## HIP1 (Huntingtin interacting protein 1), Chlorocebus sabaeus [A0A0D9RZY4]

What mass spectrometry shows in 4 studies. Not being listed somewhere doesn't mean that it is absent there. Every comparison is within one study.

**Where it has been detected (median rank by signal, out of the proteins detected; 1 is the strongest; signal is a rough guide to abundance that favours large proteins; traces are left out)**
- Vero E6 cells	#1700 of 5100 (2 studies, 140 to 3300)
- Vero E6 cells (Chlorocebus sabaeus with Severe acute respiratory syndrome coronavirus 2)	#1700 of 4400 (3 studies, 240 to 3100)
- COS-7 cells	#3100 of 7900 (1 study)